LOC106586921, Tubulin alpha chain, Salmo salar [A0A1S3PSE3]

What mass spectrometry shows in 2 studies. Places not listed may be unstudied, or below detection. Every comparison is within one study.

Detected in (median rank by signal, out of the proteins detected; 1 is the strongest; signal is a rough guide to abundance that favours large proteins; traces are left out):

- optic tectum  no. 4 of 9400 (1 study)
- medulla oblongata  no. 5 of 9100 (1 study)
- telencephalon  no. 6 of 9700 (1 study)
- cerebellum  no. 7 of 9300 (1 study)
- pituitary gland  no. 11 of 9400 (1 study)
- skin mucus  no. 270 of 860 (1 study)